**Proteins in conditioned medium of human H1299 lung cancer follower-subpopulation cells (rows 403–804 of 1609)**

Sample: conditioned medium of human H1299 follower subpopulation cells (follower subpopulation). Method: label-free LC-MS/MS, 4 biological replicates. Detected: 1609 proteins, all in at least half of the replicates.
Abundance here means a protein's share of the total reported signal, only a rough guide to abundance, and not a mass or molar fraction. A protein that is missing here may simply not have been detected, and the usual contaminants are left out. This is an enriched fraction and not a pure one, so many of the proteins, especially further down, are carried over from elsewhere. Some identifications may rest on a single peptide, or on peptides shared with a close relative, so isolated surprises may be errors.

VASP (Vasodilator-stimulated phosphoprotein): 380 ppm; NT5E (5'-nucleotidase): 370 ppm; CLSTN3 (Calsyntenin-3): 370 ppm; PSMA4 (Proteasome subunit alpha type-4): 370 ppm; NBL1 (Neuroblastoma suppressor of tumorigenicity 1): 370 ppm; H1-4 (Histone H1.4): 370 ppm, detected in 2 of 4; TRIM28 (Transcription intermediary factor 1-beta): 370 ppm; SUB1 (Activated RNA polymerase II transcriptional coactivator p15): 360 ppm; DDT/DDTL (D-dopachrome decarboxylase): 360 ppm; KPNB1 (Importin subunit beta-1): 360 ppm; FLNB (Filamin-B): 360 ppm; CLIC4 (Chloride intracellular channel protein 4): 360 ppm; TPP1 (Tripeptidyl-peptidase 1): 360 ppm; PLIN3 (Perilipin-3): 350 ppm; RACK1 (Small ribosomal subunit protein RACK1): 350 ppm; UAP1 (UDP-N-acetylhexosamine pyrophosphorylase): 350 ppm; KANK2 (KN motif and ankyrin repeat domain-containing protein 2): 350 ppm, detected in 3 of 4; ATP6AP2 (Renin receptor): 350 ppm; SRSF3 (Serine/arginine-rich splicing factor 3): 350 ppm; PROX2 (Prospero homeobox protein 2): 350 ppm; COL6A2 (Collagen alpha-2(VI) chain): 350 ppm; PLEC (Plectin): 350 ppm; HMGN1 (Non-histone chromosomal protein HMG-14): 340 ppm; SLC3A2 (Amino acid transporter heavy chain SLC3A2): 340 ppm; TUBB2B/TUBB2A (Tubulin beta-2B chain): 340 ppm; SLC39A10 (Zinc transporter ZIP10): 340 ppm; PDCD6IP (Programmed cell death 6-interacting protein): 340 ppm.
AKAP9 (A-kinase anchor protein 9): 340 ppm; P4HB (Protein disulfide-isomerase): 340 ppm; CTSB (Cathepsin B): 340 ppm; HSPH1 (Heat shock protein 105 kDa): 340 ppm; PCBP1 (Poly(rC)-binding protein 1): 340 ppm; ANP32B (Acidic leucine-rich nuclear phosphoprotein 32 family member B): 330 ppm; SEMA3C (Semaphorin-3C): 330 ppm; ILF3 (Interleukin enhancer-binding factor 3): 330 ppm; ISG15 (Ubiquitin-like protein ISG15): 330 ppm; RBBP4 (Histone-binding protein RBBP4): 330 ppm; B4GAT1 (Beta-1,4-glucuronyltransferase 1): 320 ppm; MAN1B1 (Endoplasmic reticulum mannosyl-oligosaccharide 1,2-alpha-mannosidase): 320 ppm; TARS1 (Threonine--tRNA ligase 1, cytoplasmic): 320 ppm; CAST (Calpastatin): 320 ppm; CSRP1 (Cysteine and glycine-rich protein 1): 320 ppm; USP14 (Ubiquitin carboxyl-terminal hydrolase 14): 320 ppm; ABCF1 (ATP-binding cassette sub-family F member 1): 320 ppm; SNRPD2 (Small nuclear ribonucleoprotein Sm D2): 320 ppm; EIF2S1 (Eukaryotic translation initiation factor 2 subunit 1): 320 ppm; PCMT1 (Protein-L-isoaspartate(D-aspartate) O-methyltransferase): 310 ppm; RPS5 (Small ribosomal subunit protein uS7): 310 ppm; EIF4B (Eukaryotic translation initiation factor 4B): 310 ppm; GRN (Progranulin): 310 ppm; LDLR (Low-density lipoprotein receptor): 310 ppm; POLQ (DNA polymerase theta): 310 ppm; CCT7 (T-complex protein 1 subunit eta): 310 ppm; ST13/ST13P4/ST13P5 (Hsc70-interacting protein): 310 ppm.
BZW1 (eIF5-mimic protein 2): 310 ppm; GNPDA1 (Glucosamine-6-phosphate deaminase 1): 310 ppm; TFG (Protein TFG): 310 ppm; HLA-G (HLA class I histocompatibility antigen, alpha chain G): 310 ppm; PCNA (Proliferating cell nuclear antigen): 310 ppm; PSMA3 (Proteasome subunit alpha type-3): 310 ppm; HEBP2 (Heme-binding protein 2): 310 ppm; PSME1 (Proteasome activator complex subunit 1): 300 ppm; CALD1 (Caldesmon): 300 ppm; UBA2 (SUMO-activating enzyme subunit 2): 300 ppm; FSCN1 (Fascin): 300 ppm; U2AF2 (Splicing factor U2AF 65 kDa subunit): 300 ppm; IDI1 (Isopentenyl-diphosphate Delta-isomerase 1): 300 ppm; HINT1 (Adenosine 5'-monophosphoramidase HINT1): 300 ppm; RPS8 (Small ribosomal subunit protein eS8): 300 ppm; PDIA6 (Protein disulfide-isomerase A6): 300 ppm; BTF3L4 (Transcription factor BTF3 homolog 4): 290 ppm; KCNK18 (Potassium channel subfamily K member 18): 290 ppm; ROBO1 (Roundabout homolog 1): 290 ppm; NARS1 (Asparagine--tRNA ligase, cytoplasmic): 290 ppm; STRAP (Serine-threonine kinase receptor-associated protein): 290 ppm; WARS1 (Tryptophan--tRNA ligase, cytoplasmic): 290 ppm; ACTR3 (Actin-related protein 3): 290 ppm; COCH (Cochlin): 290 ppm; ZYX (Zyxin): 290 ppm; RPS20 (Small ribosomal subunit protein uS10): 290 ppm; CALU (Calumenin): 290 ppm.
SF3B4 (Splicing factor 3B subunit 4): 290 ppm; HEXA (Beta-hexosaminidase subunit alpha): 290 ppm; S100A10 (Protein S100-A10): 290 ppm; KARS1 (Lysine--tRNA ligase): 290 ppm; TMEM132A (Transmembrane protein 132A): 280 ppm; PCLO (Protein piccolo): 280 ppm; TGOLN2 (Trans-Golgi network integral membrane protein 2): 280 ppm; MTAP (S-methyl-5'-thioadenosine phosphorylase): 280 ppm; PSAT1 (Phosphoserine aminotransferase): 280 ppm; TUBB6 (Tubulin beta-6 chain): 280 ppm; PRMT1 (Protein arginine N-methyltransferase 1): 280 ppm; BLVRB (Flavin reductase (NADPH)): 280 ppm; TXNL1 (Thioredoxin-like protein 1): 280 ppm; KATNAL2 (Katanin p60 ATPase-containing subunit A-like 2): 280 ppm, detected in 3 of 4; OTUB1 (Ubiquitin thioesterase OTUB1): 280 ppm; EIF4H (Eukaryotic translation initiation factor 4H): 280 ppm; CCT6A (T-complex protein 1 subunit zeta): 280 ppm; BCLAF1 (Bcl-2-associated transcription factor 1): 280 ppm; G3BP1 (Ras GTPase-activating protein-binding protein 1): 280 ppm; ADAM17 (Disintegrin and metalloproteinase domain-containing protein 17): 280 ppm; SRSF1 (Serine/arginine-rich splicing factor 1): 270 ppm; PAFAH1B1 (Platelet-activating factor acetylhydrolase IB subunit beta): 270 ppm; MAGOH (Protein mago nashi homolog): 270 ppm; LTA4H (Leukotriene A-4 hydrolase): 270 ppm; MANBA (Beta-mannosidase): 270 ppm; MINPP1 (Multiple inositol polyphosphate phosphatase 1): 270 ppm; MOB1A/MOB1B (MOB kinase activator 1A): 270 ppm.
PSMB7 (Proteasome subunit beta type-7): 270 ppm; MAP4 (Microtubule-associated protein 4): 270 ppm; PITPNB (Phosphatidylinositol transfer protein beta isoform): 270 ppm; PSMB3 (Proteasome subunit beta type-3): 270 ppm; SEPTIN7 (Septin-7): 270 ppm; GALNT2 (Polypeptide N-acetylgalactosaminyltransferase 2): 270 ppm; ITGA6 (Integrin alpha-6): 270 ppm; COPB1 (Coatomer subunit beta): 270 ppm; ARPC2 (Actin-related protein 2/3 complex subunit 2): 270 ppm; GALNT10 (Polypeptide N-acetylgalactosaminyltransferase 10): 270 ppm; SRPX (Sushi repeat-containing protein SRPX): 260 ppm; BCAM (Basal cell adhesion molecule): 260 ppm; SNRPA (U1 small nuclear ribonucleoprotein A): 260 ppm; MARCKSL1 (MARCKS-related protein): 260 ppm; PRCP (Lysosomal Pro-X carboxypeptidase): 260 ppm; EIF4E (Eukaryotic translation initiation factor 4E): 260 ppm; RNH1 (Ribonuclease inhibitor): 260 ppm; ATP1A1 (Sodium/potassium-transporting ATPase subunit alpha-1): 260 ppm; HSPA1L (Heat shock 70 kDa protein 1-like): 260 ppm; SLIT1 (Slit homolog 1 protein): 260 ppm; CTTN (Src substrate cortactin): 250 ppm; SAFB/SAFB2 (Scaffold attachment factor B1): 250 ppm; TPD52 (Tumor protein D52): 250 ppm; PSMD1 (26S proteasome non-ATPase regulatory subunit 1): 250 ppm; PSMA2 (Proteasome subunit alpha type-2): 250 ppm; DHX9 (ATP-dependent RNA helicase A): 250 ppm; RAP1B/RAP1BL (Ras-related protein Rap-1b): 250 ppm.
RHOC/RHOA/RHOB (Rho-related GTP-binding protein RhoC): 250 ppm; SRI (Sorcin): 250 ppm; GNS (N-acetylglucosamine-6-sulfatase): 250 ppm; HSPB1 (Heat shock protein beta-1): 250 ppm; GXYLT1 (Glucoside xylosyltransferase 1): 250 ppm, detected in 2 of 4; HNRNPL (Heterogeneous nuclear ribonucleoprotein L): 250 ppm; CCDC80 (Coiled-coil domain-containing protein 80): 250 ppm; TNPO1 (Transportin-1): 250 ppm; RPS15/CCAR1 (Small ribosomal subunit protein uS19): 250 ppm; SFPQ (Splicing factor, proline- and glutamine-rich): 250 ppm; CAPRIN1 (Caprin-1): 250 ppm; RABL6 (Rab-like protein 6): 250 ppm; PSMD6 (26S proteasome non-ATPase regulatory subunit 6): 250 ppm; DUT (Deoxyuridine 5'-triphosphate nucleotidohydrolase, mitochondrial): 250 ppm; HARS1 (Histidine--tRNA ligase, cytoplasmic): 250 ppm; CDC42 (Cell division control protein 42 homolog): 240 ppm; PROCR (Endothelial protein C receptor): 240 ppm; UGP2 (UTP--glucose-1-phosphate uridylyltransferase): 240 ppm; PCSK1N (ProSAAS): 240 ppm; ELOB (Elongin-B): 240 ppm; ACTR1A (Alpha-centractin): 240 ppm; PRPF19 (Pre-mRNA-processing factor 19): 240 ppm; DDX21 (Nucleolar RNA helicase 2): 240 ppm; CNN3 (Calponin-3): 240 ppm; MAN2B2 (Epididymis-specific alpha-mannosidase): 240 ppm; FBLN2 (Fibulin-2): 240 ppm; PFN3 (Profilin-3): 240 ppm, detected in 3 of 4.
RDX (Radixin): 240 ppm; DYNC1H1 (Cytoplasmic dynein 1 heavy chain 1): 240 ppm; DSTN (Destrin): 240 ppm; TLR7 (Toll-like receptor 7): 240 ppm; RPS4X (Small ribosomal subunit protein eS4, X isoform): 240 ppm; MATR3 (Matrin-3): 240 ppm; TWF2 (Twinfilin-2): 240 ppm; SUPT5H (Transcription elongation factor SPT5): 230 ppm; XRCC6 (X-ray repair cross-complementing protein 6): 230 ppm; SF3B1 (Splicing factor 3B subunit 1): 230 ppm; DDB1 (DNA damage-binding protein 1): 230 ppm; CANX (Calnexin): 230 ppm; GM2A (Ganglioside GM2 activator): 230 ppm; PLTP (Phospholipid transfer protein): 230 ppm, detected in 2 of 4; STC2 (Stanniocalcin-2): 230 ppm; EPB41L2 (Band 4.1-like protein 2): 230 ppm; ARF1/ARF3/ARF5 (ADP-ribosylation factor 1): 230 ppm; CANT1 (Soluble calcium-activated nucleotidase 1): 230 ppm; PTBP1 (Polypyrimidine tract-binding protein 1): 230 ppm; HSPA9 (Stress-70 protein, mitochondrial): 230 ppm; PSMD7 (26S proteasome non-ATPase regulatory subunit 7): 230 ppm; RCN1 (Reticulocalbin-1): 230 ppm; CLTB (Clathrin light chain B): 230 ppm; PTPA (Serine/threonine-protein phosphatase 2A activator): 230 ppm; MET (Hepatocyte growth factor receptor): 230 ppm; PTPRS (Receptor-type tyrosine-protein phosphatase S): 230 ppm; DENR (Density-regulated protein): 220 ppm.
TLN1 (Talin-1): 220 ppm; KPNA4 (Importin subunit alpha-3): 220 ppm; EIF5 (Eukaryotic translation initiation factor 5): 220 ppm; GLRX3 (Glutaredoxin-3): 220 ppm; RUVBL2 (RuvB-like 2): 220 ppm; CD151 (CD151 antigen): 220 ppm; GOLIM4 (Golgi integral membrane protein 4): 220 ppm; BASP1 (Brain acid soluble protein 1): 220 ppm; NAMPT (Nicotinamide phosphoribosyltransferase): 220 ppm; PSMD10 (26S proteasome non-ATPase regulatory subunit 10): 220 ppm; EIF5B (Eukaryotic translation initiation factor 5B): 220 ppm; SEPTIN9 (Septin-9): 220 ppm; RPS3A (Small ribosomal subunit protein eS1): 220 ppm; PNP (Purine nucleoside phosphorylase): 220 ppm; SERPINE2 (Glia-derived nexin): 210 ppm; DPP3 (Dipeptidyl peptidase 3): 210 ppm; GANAB (Neutral alpha-glucosidase AB): 210 ppm; MATN2 (Matrilin-2): 210 ppm; LACTB2 (Endoribonuclease LACTB2): 210 ppm; HNRNPF (Heterogeneous nuclear ribonucleoprotein F): 210 ppm; STIL (SCL-interrupting locus protein): 210 ppm; SUSD5 (Sushi domain-containing protein 5): 210 ppm; EIF3I (Eukaryotic translation initiation factor 3 subunit I): 210 ppm; RAD23A (UV excision repair protein RAD23 homolog A): 210 ppm; AK2 (Adenylate kinase 2, mitochondrial): 210 ppm; GDI1 (Rab GDP dissociation inhibitor alpha): 210 ppm; EIF2S3/EIF2S3B (Eukaryotic translation initiation factor 2 subunit 3): 210 ppm.
EIF1AX/EIF1AY (Eukaryotic translation initiation factor 1A, X-chromosomal): 210 ppm; FSTL3 (Follistatin-related protein 3): 210 ppm; B4GALT1 (Beta-1,4-galactosyltransferase 1): 210 ppm; LASP1 (LIM and SH3 domain protein 1): 210 ppm; LUC7L2 (Putative RNA-binding protein Luc7-like 2): 210 ppm; ASNS (Asparagine synthetase [glutamine-hydrolyzing]): 210 ppm; PRKCSH (Glucosidase 2 subunit beta): 210 ppm; RPS19 (Small ribosomal subunit protein eS19): 210 ppm; ENOPH1 (Enolase-phosphatase E1): 210 ppm; HNRNPR (Heterogeneous nuclear ribonucleoprotein R): 210 ppm; PLA2G15 (Lysosomal phospholipase A and acyltransferase): 210 ppm; PLD3 (5'-3' exonuclease PLD3): 210 ppm; GOT1 (Aspartate aminotransferase, cytoplasmic): 210 ppm; PLBD1 (Phospholipase B-like 1): 210 ppm; DNAJC8 (DnaJ homolog subfamily C member 8): 200 ppm; CNDP2 (Cytosolic non-specific dipeptidase): 200 ppm; UBQLN1 (Ubiquilin-1): 200 ppm; DDX3X/DDX3Y (ATP-dependent RNA helicase DDX3X): 200 ppm; PIN4 (Peptidyl-prolyl cis-trans isomerase NIMA-interacting 4): 200 ppm; RPS21 (Small ribosomal subunit protein eS21): 200 ppm; PAFAH1B3 (Platelet-activating factor acetylhydrolase IB subunit alpha1): 200 ppm, detected in 3 of 4; PFDN4 (Prefoldin subunit 4): 200 ppm; MBTPS1 (Membrane-bound transcription factor site-1 protease): 200 ppm; FXR1 (RNA-binding protein FXR1): 200 ppm; SPTAN1 (Spectrin alpha chain, non-erythrocytic 1): 200 ppm; EFEMP2 (EGF-containing fibulin-like extracellular matrix protein 2): 200 ppm; IGF2R (Cation-independent mannose-6-phosphate receptor): 200 ppm.
SRP14 (Signal recognition particle 14 kDa protein): 200 ppm; MAP1LC3B2/MAP1LC3B/MAP1LC3A (Microtubule-associated protein 1 light chain 3 beta 2): 200 ppm; NSFL1C (NSFL1 cofactor p47): 200 ppm; DCBLD1 (Discoidin, CUB and LCCL domain-containing protein 1): 200 ppm; PIK3IP1 (Phosphoinositide-3-kinase-interacting protein 1): 200 ppm; SRSF6 (Serine/arginine-rich splicing factor 6): 200 ppm; LMNB2 (Lamin-B2): 200 ppm; RPL18 (Large ribosomal subunit protein eL18): 200 ppm; PDGFC (Platelet-derived growth factor C): 200 ppm; AP2B1 (AP-2 complex subunit beta): 200 ppm; HYOU1 (Hypoxia up-regulated protein 1): 200 ppm; TSN (Translin): 200 ppm; SH3BGRL3 (SH3 domain-binding glutamic acid-rich-like protein 3): 200 ppm; PRDX5 (Peroxiredoxin-5, mitochondrial): 200 ppm; SERPINI1 (Neuroserpin): 200 ppm; CSE1L (Exportin-2): 200 ppm; GNB2/GNB4 (Guanine nucleotide-binding protein G(I)/G(S)/G(T) subunit beta-2): 200 ppm; SARNP (SAP domain-containing ribonucleoprotein): 200 ppm; GGCT (Gamma-glutamylcyclotransferase): 200 ppm; RPL29 (Large ribosomal subunit protein eL29): 200 ppm; NUDCD1 (NudC domain-containing protein 1): 190 ppm; PSMC1 (26S proteasome regulatory subunit 4): 190 ppm; SUGT1 (Protein SGT1 homolog): 190 ppm; VPS26A (Vacuolar protein sorting-associated protein 26A): 190 ppm; PFN2 (Profilin-2): 190 ppm; MEGF8 (Multiple epidermal growth factor-like domains protein 8): 190 ppm; MIF (Macrophage migration inhibitory factor): 190 ppm, detected in 3 of 4.
OR2T29 (Olfactory receptor 2T29): 190 ppm; FKBP3 (Peptidyl-prolyl cis-trans isomerase FKBP3): 190 ppm; PGLS (6-phosphogluconolactonase): 190 ppm; GNG12 (Guanine nucleotide-binding protein G(I)/G(S)/G(O) subunit gamma-12): 190 ppm; TPM2 (Tropomyosin beta chain): 190 ppm; SARS1 (Serine--tRNA ligase, cytoplasmic): 190 ppm; PLOD2 (Procollagen-lysine,2-oxoglutarate 5-dioxygenase 2): 190 ppm; CAPZA2 (F-actin-capping protein subunit alpha-2): 190 ppm; NHERF1 (Na(+)/H(+) exchange regulatory cofactor NHE-RF1): 190 ppm; IPO5 (Importin-5): 190 ppm; KPNA2 (Importin subunit alpha-1): 190 ppm; PPP2R1A (Serine/threonine-protein phosphatase 2A 65 kDa regulatory subunit A alpha isoform): 190 ppm; ISYNA1 (Inositol-3-phosphate synthase 1): 180 ppm; PRDX3 (Thioredoxin-dependent peroxide reductase, mitochondrial): 180 ppm; NUTF2 (Nuclear transport factor 2): 180 ppm; NIBAN2 (Protein Niban 2): 180 ppm; ARPP19 (cAMP-regulated phosphoprotein 19): 180 ppm; MTHFD1 (C-1-tetrahydrofolate synthase, cytoplasmic): 180 ppm; EHD1 (EH domain-containing protein 1): 180 ppm; MCM2 (DNA replication licensing factor MCM2): 180 ppm; CAND1 (Cullin-associated NEDD8-dissociated protein 1): 180 ppm; NUCB2 (Nucleobindin-2): 180 ppm; PSMC3 (26S proteasome regulatory subunit 6A): 180 ppm; EIF3H (Eukaryotic translation initiation factor 3 subunit H): 180 ppm; PPP2CA/PPP2CB (Serine/threonine-protein phosphatase 2A catalytic subunit alpha isoform): 180 ppm; PFDN2 (Prefoldin subunit 2): 180 ppm; MAPK1IP1L (MAPK-interacting and spindle-stabilizing protein-like): 180 ppm.
HTRA1 (Serine protease HTRA1): 180 ppm; IST1 (IST1 homolog): 180 ppm; PTGR1 (Prostaglandin reductase 1): 180 ppm; MDC1 (Mediator of DNA damage checkpoint protein 1): 180 ppm; PSMD3 (26S proteasome non-ATPase regulatory subunit 3): 180 ppm; SPP1 (Osteopontin): 180 ppm; IFT25 (Intraflagellar transport protein 25 homolog): 180 ppm; FBN2 (Fibrillin-2): 180 ppm; ESD (S-formylglutathione hydrolase): 180 ppm; DNAJA1 (DnaJ homolog subfamily A member 1): 180 ppm; DEK (Protein DEK): 170 ppm; VWA1 (von Willebrand factor A domain-containing protein 1): 170 ppm; SEPTIN2 (Septin-2): 170 ppm; SNRPB2 (U2 small nuclear ribonucleoprotein B''): 170 ppm; IMPA1 (Inositol monophosphatase 1): 170 ppm; TGM2 (Protein-glutamine gamma-glutamyltransferase 2): 170 ppm; XRN2 (5'-3' exoribonuclease 2): 170 ppm, detected in 3 of 4; PABPC4 (Polyadenylate-binding protein 4): 170 ppm; SGCE (Epsilon-sarcoglycan): 170 ppm; SF1 (Splicing factor 1): 170 ppm; LGALS3BP (Galectin-3-binding protein): 170 ppm; CBX5 (Chromobox protein homolog 5): 170 ppm; CMPK1 (UMP-CMP kinase): 170 ppm; CRKL (Crk-like protein): 170 ppm; GMPS (GMP synthase [glutamine-hydrolyzing]): 170 ppm; TALDO1 (Transaldolase): 170 ppm; DNPH1 (5-hydroxymethyl-dUMP N-hydrolase): 170 ppm.
CD99L2 (CD99 antigen-like protein 2): 170 ppm; COL12A1 (Collagen alpha-1(XII) chain): 170 ppm; POLR1G (DNA-directed RNA polymerase I subunit RPA34): 170 ppm, detected in 3 of 4; CTSV (Cathepsin L2): 170 ppm; ILF2 (Interleukin enhancer-binding factor 2): 170 ppm; UGDH (UDP-glucose 6-dehydrogenase): 170 ppm; SEC61B (Protein transport protein Sec61 subunit beta): 170 ppm, detected in 3 of 4; PUF60 (Poly(U)-binding-splicing factor PUF60): 170 ppm; TATDN1 (Deoxyribonuclease TATDN1): 170 ppm; PFDN5 (Prefoldin subunit 5): 170 ppm; FBXO5 (F-box only protein 5): 170 ppm, detected in 2 of 4; PGM2 (Phosphopentomutase): 170 ppm; CYRIB (CYFIP-related Rac1 interactor B): 170 ppm; ACAT2 (Acetyl-CoA acetyltransferase, cytosolic): 160 ppm; TXNDC5 (Thioredoxin domain-containing protein 5): 160 ppm; PDIA4 (Protein disulfide-isomerase A4): 160 ppm; ADGRG6 (Adhesion G-protein coupled receptor G6): 160 ppm; SRM (Spermidine synthase): 160 ppm; ADNP (Activity-dependent neuroprotector homeobox protein): 160 ppm; VAPA (Vesicle-associated membrane protein-associated protein A): 160 ppm; UBE2D4/UBE2D2/UBE2D3/… (Ubiquitin-conjugating enzyme E2 D4): 160 ppm, detected in 3 of 4; SPARC (SPARC): 160 ppm; GMFB (Glia maturation factor beta): 160 ppm; LMAN1 (Protein ERGIC-53): 160 ppm; LRRC59 (Leucine-rich repeat-containing protein 59): 160 ppm; CRK (Adapter molecule crk): 160 ppm; TNFRSF1A (Tumor necrosis factor receptor superfamily member 1A): 160 ppm.
CFL2 (Cofilin-2): 160 ppm; C1QBP (Complement component 1 Q subcomponent-binding protein, mitochondrial): 160 ppm; CHMP4B (Charged multivesicular body protein 4b): 160 ppm; SCRN1 (Secernin-1): 160 ppm; HNRNPA0 (Heterogeneous nuclear ribonucleoprotein A0): 160 ppm; UROD (Uroporphyrinogen decarboxylase): 160 ppm, detected in 3 of 4; VPS35 (Vacuolar protein sorting-associated protein 35): 160 ppm; COPS5 (COP9 signalosome complex subunit 5): 160 ppm, detected in 3 of 4; RPS18 (Small ribosomal subunit protein uS13): 160 ppm; GLG1 (Golgi apparatus protein 1): 160 ppm; ACOT7 (Cytosolic acyl coenzyme A thioester hydrolase): 160 ppm; APEX1 (DNA repair nuclease/redox regulator APEX1): 160 ppm; NUCKS1 (Nuclear ubiquitous casein and cyclin-dependent kinase substrate 1): 160 ppm; H2AZ2/H2AZ1 (Histone H2A.V): 160 ppm, detected in 3 of 4; CELSR2 (Cadherin EGF LAG seven-pass G-type receptor 2): 150 ppm, detected in 3 of 4; ETF1 (Eukaryotic peptide chain release factor subunit 1): 150 ppm; MAPK1 (Mitogen-activated protein kinase 1): 150 ppm; SUMO3 (Small ubiquitin-related modifier 3): 150 ppm, detected in 3 of 4; OLA1 (Obg-like ATPase 1): 150 ppm; ACLY (ATP-citrate synthase): 150 ppm; EIF4G1 (Eukaryotic translation initiation factor 4 gamma 1): 150 ppm; MCM6 (DNA replication licensing factor MCM6): 150 ppm; PSMD2 (26S proteasome non-ATPase regulatory subunit 2): 150 ppm; SPAG9 (C-Jun-amino-terminal kinase-interacting protein 4): 150 ppm; EIF3C/EIF3CL (Eukaryotic translation initiation factor 3 subunit C): 150 ppm; PSMC6 (26S proteasome regulatory subunit 10B): 150 ppm; LSM8 (U6 snRNA-associated Sm-like protein LSm8): 150 ppm.
IGF2BP1 (Insulin-like growth factor 2 mRNA-binding protein 1): 150 ppm; MFGE8 (Lactadherin): 150 ppm; MTPN (Myotrophin): 150 ppm; CNTN1 (Contactin-1): 150 ppm; MAT2B (Methionine adenosyltransferase 2 subunit beta): 150 ppm; STX7 (Syntaxin-7): 150 ppm; TOP1 (DNA topoisomerase 1): 150 ppm; ELAVL1 (ELAV-like protein 1): 150 ppm; FUBP1 (Far upstream element-binding protein 1): 150 ppm; FUBP3 (Far upstream element-binding protein 3): 150 ppm; LZIC (Protein LZIC): 150 ppm; SYAP1 (Synapse-associated protein 1): 150 ppm; PFDN6 (Prefoldin subunit 6): 150 ppm; AARS1 (Alanine--tRNA ligase, cytoplasmic): 150 ppm; RPL10 (Large ribosomal subunit protein uL16): 150 ppm; DCBLD2 (Discoidin, CUB and LCCL domain-containing protein 2): 150 ppm; RCC2 (Protein RCC2): 150 ppm; SF3B3 (Splicing factor 3B subunit 3): 150 ppm; SEMA3E (Semaphorin-3E): 150 ppm; SRSF2 (Serine/arginine-rich splicing factor 2): 150 ppm; IDH1 (Isocitrate dehydrogenase [NADP] cytoplasmic): 150 ppm; RAB7A (Ras-related protein Rab-7a): 150 ppm; ATIC (Bifunctional purine biosynthesis protein ATIC): 150 ppm; CPM (Carboxypeptidase M): 150 ppm.